Caenorhabditis elegans C09G4.4 C09G4.4 protein

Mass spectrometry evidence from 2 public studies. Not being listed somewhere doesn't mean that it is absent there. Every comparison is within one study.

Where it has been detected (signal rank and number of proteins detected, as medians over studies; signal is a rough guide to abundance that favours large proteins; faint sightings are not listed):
  whole organism | rank 3100 of 4500 (1 study)

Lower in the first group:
  UV-B (60 mJ/cm2, 6 h) vs mock treatment [whole L1 larvae of Caenorhabditis elegans (wild type N2)]: 2.4-fold (n=5)
  UV-B (60 mJ/cm2, 6 h) vs mock treatment [whole L1 larvae of Caenorhabditis elegans lin-52(n771) mutants]: 1.6-fold (n=5)